# Hyaluronan synthase 2 (Has2), Mus musculus

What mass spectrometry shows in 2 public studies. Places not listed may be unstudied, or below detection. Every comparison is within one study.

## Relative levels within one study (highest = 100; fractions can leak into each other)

  fractions of 4T1 cells: small extracellular vesicles 100, motile vesicles 31, blebbisomes 17, large extracellular vesicles 11, down to 2800 g pellet 2

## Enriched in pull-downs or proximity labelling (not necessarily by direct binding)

  anti-HA pull-downs from immortalized mouse embryonic fibroblasts; LysoTag lysosome IP vs mock IP, wild-type VPS35: quantified only in WT lysosome IP (n=6)

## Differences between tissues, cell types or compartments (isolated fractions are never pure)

  extracellular vesicles from mouse 4T1 breast cancer cells; MoVes vs small EVs: 2.9-fold lower (n=3)
  extracellular vesicles from mouse 4T1 breast cancer cells; MoVes vs large EVs: 2.4-fold higher (n=3)